**ITGB5 – Integrin beta, Sus scrofa [A0A287AZ66]**

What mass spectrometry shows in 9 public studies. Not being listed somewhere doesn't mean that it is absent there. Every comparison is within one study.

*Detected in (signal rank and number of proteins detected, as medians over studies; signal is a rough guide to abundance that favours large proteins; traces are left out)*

• anterior pituitary cells | #780 of 6400 (1 study)
• lung | #830 of 4600 (1 study)
• glomerulus | #550 of 1400 (1 study)
• granulosa cells | #1800 of 3100 (1 study)
• liver | #2500 of 5600 (1 study)
• right ventricle | #2400 of 5000 (1 study)
• pituitary gland | #2800 of 6400 (1 study)
• left ventricle | #2500 of 5000 (1 study)
• left atrium | #2700 of 5200 (1 study)
• right atrium | #2800 of 5200 (1 study)
• pancreas | #3400 of 6000 (1 study)
• pancreatic ductal organoids | #4400 of 8300 (1 study)